Non1 (Nucleolar GTP-binding protein 1), Drosophila melanogaster [Q9V411]

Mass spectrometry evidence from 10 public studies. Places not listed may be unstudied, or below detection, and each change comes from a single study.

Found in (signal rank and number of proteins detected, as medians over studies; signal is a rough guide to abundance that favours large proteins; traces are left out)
* trachea — #420 of 700 (1 study)
* larva — #2400 of 5100 (2 studies, 2100 to 2600)
* prepupa — #2800 of 6900 (1 study)
* S2R+ cells — #2200 of 4200 (1 study)
* whole body — #2700 of 4900 (2 studies, 1500 to 4000)

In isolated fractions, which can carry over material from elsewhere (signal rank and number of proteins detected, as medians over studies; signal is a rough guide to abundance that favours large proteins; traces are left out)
* embryo, nuclear matrix — #100 of 1300 (1 study)
* Kc167 cells, nucleus — #420 of 3600 (1 study)
* L2-4 cells, final pellet — #590 of 3300 (1 study)
* embryo, nucleus — #870 of 3600 (1 study)